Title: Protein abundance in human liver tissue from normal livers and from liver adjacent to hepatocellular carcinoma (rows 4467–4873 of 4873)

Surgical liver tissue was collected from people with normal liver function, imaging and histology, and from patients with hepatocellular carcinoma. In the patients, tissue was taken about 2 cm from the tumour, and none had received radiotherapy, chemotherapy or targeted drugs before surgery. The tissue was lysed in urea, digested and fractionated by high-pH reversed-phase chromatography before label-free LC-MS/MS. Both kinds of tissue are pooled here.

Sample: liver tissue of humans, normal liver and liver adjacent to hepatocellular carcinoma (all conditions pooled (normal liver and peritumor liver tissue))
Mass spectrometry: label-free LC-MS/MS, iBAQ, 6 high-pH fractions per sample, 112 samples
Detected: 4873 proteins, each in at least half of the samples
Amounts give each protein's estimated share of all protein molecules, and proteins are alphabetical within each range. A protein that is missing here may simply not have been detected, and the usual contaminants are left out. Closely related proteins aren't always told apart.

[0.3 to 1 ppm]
ABCA1, Phospholipid-transporting ATPase ABCA1
ABCC11, ATP-binding cassette sub-family C member 11
ABCG8, ATP-binding cassette sub-family G member 8
ACSS1, Acetyl-coenzyme A synthetase 2-like, mitochondrial
ADCK1, AarF domain-containing protein kinase 1
ADD2, Beta-adducin
AGFG1, Arf-GAP domain and FG repeat-containing protein 1
AGO3, Protein argonaute-3
ALPK3, Alpha-protein kinase 3
ANKHD1, Ankyrin repeat and KH domain-containing protein 1
AP1G2, AP-1 complex subunit gamma-like 2
APP, Amyloid-beta precursor protein
ARAP1, Arf-GAP with Rho-GAP domain, ANK repeat and PH domain-containing protein 1
ARHGAP4, Rho GTPase-activating protein 4
ARHGEF18, Rho guanine nucleotide exchange factor 18
ARHGEF2, Rho guanine nucleotide exchange factor 2
ARHGEF6, Rho guanine nucleotide exchange factor 6
ARMH3, Armadillo-like helical domain-containing protein 3
ATG9A, Autophagy-related protein 9A
ATM, Serine-protein kinase ATM
ATP13A3, Polyamine-transporting ATPase 13A3
ATP9A, Probable phospholipid-transporting ATPase IIA
ATXN2, Ataxin-2
ATXN2L, Ataxin-2-like protein
AXL, Tyrosine-protein kinase receptor UFO
B3GALT6, Beta-1,3-galactosyltransferase 6
BAG3, BAG family molecular chaperone regulator 3
BCAS3, BCAS3 microtubule associated cell migration factor
BIN2, Bridging integrator 2
BTN2A1, Butyrophilin subfamily 2 member A1
BYSL, Bystin
CC2D1B, Coiled-coil and C2 domain-containing protein 1B
CCNK, Cyclin-K
CCPG1, Cell cycle progression protein 1
CDK2, Cyclin-dependent kinase 2
CHKB, Choline/ethanolamine kinase
CHM, Rab proteins geranylgeranyltransferase component A 1
CHUK, Inhibitor of nuclear factor kappa-B kinase subunit alpha
CLASP1, CLIP-associating protein 1
CMPK2, UMP-CMP kinase 2, mitochondrial
CMTR1, Cap-specific mRNA (nucleoside-2'-O-)-methyltransferase 1
CNOT11, CCR4-NOT transcription complex subunit 11
COG1, Conserved oligomeric Golgi complex subunit 1
COG2, Conserved oligomeric Golgi complex subunit 2
COG3, Conserved oligomeric Golgi complex subunit 3
COG6, Conserved oligomeric Golgi complex subunit 6
COG8, Conserved oligomeric Golgi complex subunit 8
COL15A1, Collagen alpha-1(XV) chain
CRLF3, Cytokine receptor-like factor 3
CRYBG1, Beta/gamma crystallin domain-containing protein 1
CSTF2, Cleavage stimulation factor subunit 2
CTR9, RNA polymerase-associated protein CTR9 homolog
CXorf38, Uncharacterized protein CXorf38
CYP4F22, Ultra-long-chain fatty acid omega-hydroxylase
DBR1, Lariat debranching enzyme
DDX21, Nucleolar RNA helicase 2
DDX41, Probable ATP-dependent RNA helicase DDX41
DDX54, ATP-dependent RNA helicase DDX54
DEF6, Differentially expressed in FDCP 6 homolog
DHX36, ATP-dependent DNA/RNA helicase DHX36
DHX38, Pre-mRNA-splicing factor ATP-dependent RNA helicase PRP16
DNAJC16, DnaJ homolog subfamily C member 16
DNAJC7, DnaJ homolog subfamily C member 7
DNASE1L3, Deoxyribonuclease gamma
DOCK1, Dedicator of cytokinesis protein 1
DOCK7, Dedicator of cytokinesis protein 7
DPY19L4, Probable C-mannosyltransferase DPY19L4
DST, Dystonin
EFNB1, Ephrin-B1
ENAH, Protein enabled homolog
EOGT, EGF domain-specific O-linked N-acetylglucosamine transferase
EPS8, Epidermal growth factor receptor kinase substrate 8
ERBB2, Receptor tyrosine-protein kinase erbB-2
ETNK2, Ethanolamine kinase 2
EVI5, Ecotropic viral integration site 5 protein homolog
EXOC6B, Exocyst complex component 6B
EXOSC10, Exosome complex component 10
FAM20B, Glycosaminoglycan xylosylkinase
FAM83H, Protein FAM83H
FBXL20, F-box/LRR-repeat protein 20
FBXO3, F-box only protein 3
FBXO4, F-box only protein 4
FKBP10, Peptidyl-prolyl cis-trans isomerase FKBP10
FMNL1, Formin-like protein 1
FPGS, Folylpolyglutamate synthase, mitochondrial
FTO, Alpha-ketoglutarate-dependent dioxygenase FTO
GALC, Galactocerebrosidase
GATB, Glutamyl-tRNA(Gln) amidotransferase subunit B, mitochondrial
GDAP2, Ganglioside-induced differentiation-associated protein 2
GDE1, Glycerophosphodiester phosphodiesterase 1
GEMIN5, Gem-associated protein 5
GFM2, Ribosome-releasing factor 2, mitochondrial
GIGYF2, GRB10-interacting GYF protein 2
GIPC1, PDZ domain-containing protein GIPC1
GPAT3, Glycerol-3-phosphate acyltransferase 3
GPC1, Glypican-1
GPLD1, Phosphatidylinositol-glycan-specific phospholipase D
GSDME, Gasdermin-E
GTF2H3, General transcription factor IIH subunit 3
GUF1, Translation factor GUF1, mitochondrial
HARS2, Histidine--tRNA ligase, mitochondrial
HAT1, Histone acetyltransferase type B catalytic subunit
HDAC10, Polyamine deacetylase HDAC10
HDGFL2, Hepatoma-derived growth factor-related protein 2
HEATR5A, HEAT repeat-containing protein 5A
HLCS, Biotin--protein ligase
HSPA12A, Heat shock 70 kDa protein 12A
IL16, Pro-interleukin-16
INPP5A, Inositol polyphosphate-5-phosphatase A
INPP5D, Phosphatidylinositol 3,4,5-trisphosphate 5-phosphatase 1
INTS1, Integrator complex subunit 1
IRAK4, Interleukin-1 receptor-associated kinase 4
ITGAX, Integrin alpha-X
ITSN1, Intersectin-1
KIF1C, Kinesin-like protein KIF1C
LAMA1, Laminin subunit alpha-1
LAS1L, Ribosomal biogenesis protein LAS1L
LMOD1, Leiomodin-1
LRCH1, Leucine-rich repeat and calponin homology domain-containing protein 1
LSG1, Large subunit GTPase 1 homolog
MAGED2, Melanoma-associated antigen D2
MAGI1, Membrane-associated guanylate kinase, WW and PDZ domain-containing protein 1
MANEA, Glycoprotein endo-alpha-1,2-mannosidase
MAP1B, Microtubule-associated protein 1B
MARCHF6, E3 ubiquitin-protein ligase MARCHF6
MAZ, Myc-associated zinc finger protein
MELTF, Melanotransferrin
METTL3, N(6)-adenosine-methyltransferase catalytic subunit METTL3
MGAT4B, Alpha-1,3-mannosyl-glycoprotein 4-beta-N-acetylglucosaminyltransferase B
MINK1, Misshapen-like kinase 1
MKRN2, E3 ubiquitin-protein ligase makorin-2
MOCS1, Molybdenum cofactor biosynthesis protein 1
MON1B, Vacuolar fusion protein MON1 homolog B
MPG, DNA-3-methyladenine glycosylase
MRM3, rRNA methyltransferase 3, mitochondrial
MRPS5, Small ribosomal subunit protein uS5m
MTIF2, Translation initiation factor IF-2, mitochondrial
MTMR6, Phosphatidylinositol-3,5-bisphosphate 3-phosphatase MTMR6
MTR, Methionine synthase
MX2, Interferon-induced GTP-binding protein Mx2
MYO9B, Unconventional myosin-IXb
NAA10, N-alpha-acetyltransferase 10
NCF1B/NCF1, Putative neutrophil cytosol factor 1B
NCOA5, Nuclear receptor coactivator 5
NDUFAF5, Arginine-hydroxylase NDUFAF5, mitochondrial
NME7, Nucleoside diphosphate kinase homolog 7
NOC4L, Nucleolar complex protein 4 homolog
NOL6, Nucleolar protein 6
NR2F2/NR2F1, COUP transcription factor 2
NSUN6, tRNA (cytosine(72)-C(5))-methyltransferase NSUN6
NUP153, Nuclear pore complex protein Nup153
NUP35, Nucleoporin NUP35
OTULIN, Ubiquitin thioesterase otulin
OXNAD1, Oxidoreductase NAD-binding domain-containing protein 1
P2RX7, P2X purinoceptor 7
PACS1, Phosphofurin acidic cluster sorting protein 1
PAK1, Serine/threonine-protein kinase PAK 1
PALM, Paralemmin-1
PANK2, Pantothenate kinase 2, mitochondrial
PAPOLA, Poly(A) polymerase alpha
PAPSS1, Bifunctional 3'-phosphoadenosine 5'-phosphosulfate synthase 1
PARN, Poly(A)-specific ribonuclease PARN
PCID2, PCI domain-containing protein 2
PCM1, Pericentriolar material 1 protein
PDE4DIP, Myomegalin
PDK1, [Pyruvate dehydrogenase (acetyl-transferring)] kinase isozyme 1, mitochondrial
PDP1, [Pyruvate dehydrogenase [acetyl-transferring]]-phosphatase 1, mitochondrial
PIGR, Polymeric immunoglobulin receptor
PKN2, Serine/threonine-protein kinase N2
PLBD2, Putative phospholipase B-like 2
PLEKHA4, Pleckstrin homology domain-containing family A member 4
PLIN4, Perilipin-4
POGLUT1, Protein O-glucosyltransferase 1
POLD2, DNA polymerase delta subunit 2
POLG, DNA polymerase subunit gamma-1
PPFIA1, Liprin-alpha-1
PPIL4, Peptidyl-prolyl cis-trans isomerase-like 4
PPP1R12C, Protein phosphatase 1 regulatory subunit 12C
PPP1R8, Nuclear inhibitor of protein phosphatase 1
PPP1R9B, Neurabin-2
PPWD1, Peptidylprolyl isomerase domain and WD repeat-containing protein 1
PRG4, Proteoglycan 4
PRKCZ, Protein kinase C zeta type
PRR14L, Protein PRR14L
PSTPIP2, Proline-serine-threonine phosphatase-interacting protein 2
PTK2B, Protein-tyrosine kinase 2-beta
PTPN3, Tyrosine-protein phosphatase non-receptor type 3
PUM1, Pumilio homolog 1
PUM2, Pumilio homolog 2
PZP, Pregnancy zone protein
QRSL1, Glutamyl-tRNA(Gln) amidotransferase subunit A, mitochondrial
RABEPK, Rab9 effector protein with kelch motifs
RAF1, RAF proto-oncogene serine/threonine-protein kinase
RANBP10, Ran-binding protein 10
RBBP5, Retinoblastoma-binding protein 5
RBM12B, RNA-binding protein 12B
RCC1L, RCC1-like G exchanging factor-like protein
RELCH, RAB11-binding protein RELCH
REPS1, RalBP1-associated Eps domain-containing protein 1
RFC2, Replication factor C subunit 2
RICTOR, Rapamycin-insensitive companion of mTOR
RNF139, E3 ubiquitin-protein ligase RNF139
RRP8, Ribosomal RNA-processing protein 8
RRP9, U3 small nucleolar RNA-interacting protein 2
RRS1, Ribosome biogenesis regulatory protein homolog
RTKN, Rhotekin
SAFB2, Scaffold attachment factor B2
SASH3, SAM and SH3 domain-containing protein 3
SCRN1, Secernin-1
SGSH, N-sulphoglucosamine sulphohydrolase
SHC1, SHC-transforming protein 1
SIN3A, Paired amphipathic helix protein Sin3a
SLC12A2, Solute carrier family 12 member 2
SLC12A4, Solute carrier family 12 member 4
SLC15A4, Solute carrier family 15 member 4
SLC30A6, Zinc transporter 6
SLC4A2, Anion exchange protein 2
SMARCD2, SWI/SNF-related matrix-associated actin-dependent regulator of chromatin subfamily D member 2
SPART, Spartin
SPECC1L, Cytospin-A
SPTLC3, Serine palmitoyltransferase 3
SRPK2, SRSF protein kinase 2
STAG1, Cohesin subunit SA-1
STK38, Serine/threonine-protein kinase 38
STRIP1, Striatin-interacting protein 1
STRN, Striatin
SYK, Tyrosine-protein kinase SYK
SYNE1, Nesprin-1
TAF6, Transcription initiation factor TFIID subunit 6
TAMM41, Phosphatidate cytidylyltransferase, mitochondrial
TBC1D4, TBC1 domain family member 4
TBC1D8B, TBC1 domain family member 8B
TCHH, Trichohyalin
TDRKH, Tudor and KH domain-containing protein
TEP1, Telomerase protein component 1
TEX2, Testis-expressed protein 2
TFB1M, Dimethyladenosine transferase 1, mitochondrial
THEMIS2, Protein THEMIS2
THNSL2, Threonine synthase-like 2
THOC5, THO complex subunit 5
THTPA, Thiamine-triphosphatase
THUMPD3, tRNA (guanine(6)-N(2))-methyltransferase THUMP3
TIA1, Cytotoxic granule associated RNA binding protein TIA1
TJP3, Tight junction protein ZO-3
TLR2, Toll-like receptor 2
TRABD, TraB domain-containing protein
TRAPPC10, Trafficking protein particle complex subunit 10
TRAPPC9, Trafficking protein particle complex subunit 9
TRIM47, E3 ubiquitin-protein ligase TRIM47
TRIM5, Tripartite motif-containing protein 5
TRIP12, E3 ubiquitin-protein ligase TRIP12
TRMT1L, tRNA (guanine(27)-N(2))-dimethyltransferase
TRMU, Mitochondrial tRNA-specific 2-thiouridylase 1
TRPV2, Transient receptor potential cation channel subfamily V member 2
TTC39B, Tetratricopeptide repeat protein 39B
TTC7B, Tetratricopeptide repeat protein 7B
TUBB1, Tubulin beta-1 chain
TUT7, Terminal uridylyltransferase 7
UBE2Q1, Ubiquitin-conjugating enzyme E2 Q1
UBE3C, Ubiquitin-protein ligase E3C
UBR2, E3 ubiquitin-protein ligase UBR2
UEVLD, Ubiquitin-conjugating enzyme E2 variant 3
UPF2, Regulator of nonsense transcripts 2
USP12/USP46, Ubiquitin carboxyl-terminal hydrolase 12
USP4, Ubiquitin carboxyl-terminal hydrolase 4
VCAN, Versican core protein
VCPIP1, Deubiquitinating protein VCPIP1
VIPR1, Vasoactive intestinal polypeptide receptor 1
VPS37A, Vacuolar protein sorting-associated protein 37A
VPS41, Vacuolar protein sorting-associated protein 41 homolog
VWA5A, von Willebrand factor A domain-containing protein 5A
WAPL, Wings apart-like protein homolog
WDR75, WD repeat-containing protein 75
WRNIP1, ATPase WRNIP1
YTHDC2, 3'-5' RNA helicase YTHDC2
ZC3H14, Zinc finger CCCH domain-containing protein 14
ZC3HC1, Zinc finger C3HC-type protein 1
ZCCHC8, Zinc finger CCHC domain-containing protein 8
ZFYVE1, Zinc finger FYVE domain-containing protein 1
ZNF326, DBIRD complex subunit ZNF326
ZZEF1, Zinc finger ZZ-type and EF-hand domain-containing protein 1

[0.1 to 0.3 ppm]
ABCA2, ATP-binding cassette sub-family A member 2
AKAP13, A-kinase anchor protein 13
ALAS1, 5-aminolevulinate synthase, non-specific, mitochondrial
ALS2, Alsin
ANKS1A, Ankyrin repeat and SAM domain-containing protein 1A
APAF1, Apoptotic protease-activating factor 1
ARID1A, AT-rich interactive domain-containing protein 1A
ARMC6, Armadillo repeat-containing protein 6
ASH2L, Set1/Ash2 histone methyltransferase complex subunit ASH2
ATG2A, Autophagy-related protein 2 homolog A
ATP11A, Phospholipid-transporting ATPase IH
ATP7B, Copper-transporting ATPase 2
BAZ1B, Tyrosine-protein kinase BAZ1B
BCR, Breakpoint cluster region protein
CAMSAP3, Calmodulin-regulated spectrin-associated protein 3
CDC40, Pre-mRNA-processing factor 17
CLASP2, CLIP-associating protein 2
DAPK1, Death-associated protein kinase 1
DCAF1, DDB1- and CUL4-associated factor 1
DENND4C, DENN domain-containing protein 4C
DICER1, Endoribonuclease Dicer
DIP2A, Disco-interacting protein 2 homolog A
DIS3L2, DIS3-like exonuclease 2
DOCK11, Dedicator of cytokinesis protein 11
DOCK4, Dedicator of cytokinesis protein 4
DOCK5, Dedicator of cytokinesis protein 5
DYNC2H1, Cytoplasmic dynein 2 heavy chain 1
DZIP3, E3 ubiquitin-protein ligase DZIP3
ENGASE, Cytosolic endo-beta-N-acetylglucosaminidase
EPB41L1, Band 4.1-like protein 1
EPPK1, Epiplakin
ERCC2, General transcription and DNA repair factor IIH helicase subunit XPD
EXOC6, Exocyst complex component 6
FHIP1B, FHF complex subunit HOOK-interacting protein 1B
FLCN, Folliculin
FOCAD, Focadhesin
FURIN, Furin
GCC1, GRIP and coiled-coil domain-containing protein 1
GOLGA1, Golgin subfamily A member 1
HEATR5B, HEAT repeat-containing protein 5B
INPPL1, Phosphatidylinositol 3,4,5-trisphosphate 5-phosphatase 2
INTS10, Integrator complex subunit 10
INTS4, Integrator complex subunit 4
INTS5, Integrator complex subunit 5
IPO11, Importin-11
ITGA3, Integrin alpha-3
ITGA7, Integrin alpha-7
LAMA2, Laminin subunit alpha-2
LDLR, Low-density lipoprotein receptor
LTN1, E3 ubiquitin-protein ligase listerin
MANBA, Beta-mannosidase
MCC, Colorectal mutant cancer protein
MDN1, Midasin
NBN, Nibrin
NFKB2, Nuclear factor NF-kappa-B p100 subunit
NOL9, Polynucleotide 5'-hydroxyl-kinase NOL9
NOP14, Nucleolar protein 14
NOP9, Nucleolar protein 9
NR3C1, Glucocorticoid receptor
PARP10, Protein mono-ADP-ribosyltransferase PARP10
PAXBP1, PAX3- and PAX7-binding protein 1
PCNT, Pericentrin
PCSK6, Proprotein convertase subtilisin/kexin type 6
PIK3C2A, Phosphatidylinositol 4-phosphate 3-kinase C2 domain-containing subunit alpha
PITPNC1, Cytoplasmic phosphatidylinositol transfer protein 1
PLCB3, 1-phosphatidylinositol 4,5-bisphosphate phosphodiesterase beta-3
PLCG1, 1-phosphatidylinositol 4,5-bisphosphate phosphodiesterase gamma-1
PLEKHA5, Pleckstrin homology domain-containing family A member 5
PNPLA7, Patatin-like phospholipase domain-containing protein 7
POMGNT1, Protein O-linked-mannose beta-1,2-N-acetylglucosaminyltransferase 1
PPIP5K2, Inositol hexakisphosphate and diphosphoinositol-pentakisphosphate kinase 2
PRKD2, Serine/threonine-protein kinase D2
PRORP, Mitochondrial ribonuclease P catalytic subunit
PSME4, Proteasome activator complex subunit 4
RASA1, Ras GTPase-activating protein 1
RBCK1, RanBP-type and C3HC4-type zinc finger-containing protein 1
RBM15, RNA-binding protein 15
RECK, Reversion-inducing cysteine-rich protein with Kazal motifs
RNF20, E3 ubiquitin-protein ligase BRE1A
RNF31, E3 ubiquitin-protein ligase RNF31
SEMA4G, Semaphorin-4G
SLC12A9, Solute carrier family 12 member 9
SLC4A1AP, Kanadaptin
SMARCA4, SWI/SNF-related matrix-associated actin-dependent regulator of chromatin subfamily A member 4
SMCHD1, Structural maintenance of chromosomes flexible hinge domain-containing protein 1
SRCIN1, SRC kinase signaling inhibitor 1
SVIL, Supervillin
SZT2, KICSTOR complex protein SZT2
TBC1D10A, TBC1 domain family member 10A
TBC1D2B, TBC1 domain family member 2B
TBCK, TBC domain-containing protein kinase-like protein
TCOF1, Treacle protein
THSD4, Thrombospondin type-1 domain-containing protein 4
TPCN1, Two pore channel protein 1
TRIM33, E3 ubiquitin-protein ligase TRIM33
TSR1, Pre-rRNA-processing protein TSR1 homolog
TTC17, Tetratricopeptide repeat protein 17
TUBGCP4, Gamma-tubulin complex component 4
TYK2, Non-receptor tyrosine-protein kinase TYK2
UBR1, E3 ubiquitin-protein ligase UBR1
UBR3, E3 ubiquitin-protein ligase UBR3
UNC13B, Protein unc-13 homolog B
USP19, Ubiquitin carboxyl-terminal hydrolase 19
UTP6, U3 small nucleolar RNA-associated protein 6 homolog
VPS13D, Intermembrane lipid transfer protein VPS13D
WDR33, pre-mRNA 3' end processing protein WDR33
WDR59, GATOR2 complex protein WDR59
XIRP2, Xin actin-binding repeat-containing protein 2
XPO5, Exportin-5
XRN1, 5'-3' exoribonuclease 1
ZNF638, Zinc finger protein 638

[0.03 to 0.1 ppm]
AHCTF1, Protein ELYS
BIRC6, Dual E2 ubiquitin-conjugating enzyme/E3 ubiquitin-protein ligase BIRC6
BTAF1, TATA-binding protein-associated factor 172
FRYL, Protein furry homolog-like
ITPR1, Inositol 1,4,5-trisphosphate-gated calcium channel ITPR1
KALRN, Kalirin
MYCBP2, E3 ubiquitin-protein ligase MYCBP2
NBEAL1, Neurobeachin-like protein 1
TP53BP1, TP53-binding protein 1
TRIO, Triple functional domain protein
TRRAP, Transformation/transcription domain-associated protein
TTN, Titin
UTP20, Small subunit processome component 20 homolog
VPS8, Vacuolar protein sorting-associated protein 8 homolog
ZSWIM8, Zinc finger SWIM domain-containing protein 8